Title: CCDC134, Coiled-coil domain containing 134 in Bos taurus

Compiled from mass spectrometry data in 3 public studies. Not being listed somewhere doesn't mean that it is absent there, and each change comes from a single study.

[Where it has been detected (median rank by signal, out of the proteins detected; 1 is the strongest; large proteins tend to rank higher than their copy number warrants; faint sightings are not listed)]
- 4-6 cell embryo [no. 680 of 1600 (1 study)]
- 8-12 cell embryo [no. 760 of 1600 (1 study)]
- cumulus cells [no. 1300 of 2100 (1 study)]
- embryo [no. 1200 of 1700 (1 study)]

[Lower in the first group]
- pools of 4 in vivo-developed embryos from Holstein donor cows; blastocyst vs 8-12 cell stage: 3.5x (n=4)